# Phycobilisome rod linker polypeptide (Synpcc7942_1050), Synechococcus elongatus [Q31PD9]

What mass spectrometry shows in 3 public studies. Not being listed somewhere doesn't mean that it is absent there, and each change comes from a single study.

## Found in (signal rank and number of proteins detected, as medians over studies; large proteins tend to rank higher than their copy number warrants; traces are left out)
- cultured cells: no. 14 of 960 (2 studies, 12 to 17)

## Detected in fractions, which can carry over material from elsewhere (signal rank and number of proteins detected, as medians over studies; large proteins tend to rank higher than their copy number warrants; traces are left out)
- cultured cells, thylakoid membranes: no. 39 of 580 (1 study)

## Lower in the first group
- SeOmp85 RGY-to-AAA mutant vs vector-only control [Synechococcus elongatus PCC 7942 cells grown in BG11 medium]: 1.9x (n=3)